== STC2 – Stanniocalcin 2 in Macaca mulatta [F6WDI3] ==

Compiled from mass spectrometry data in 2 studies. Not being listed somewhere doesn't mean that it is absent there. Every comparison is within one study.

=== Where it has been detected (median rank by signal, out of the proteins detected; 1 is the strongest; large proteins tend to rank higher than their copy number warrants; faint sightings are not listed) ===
* seminal plasma	no. 640 of 1600 (1 study)

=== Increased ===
* gestation day 135 vs day 85, in albumin-depleted amniotic fluid from pregnant rhesus macaques: 2-fold (n=7)
* gestation day 135 vs day 110, in albumin-depleted amniotic fluid from pregnant rhesus macaques: 1.7-fold (n=7)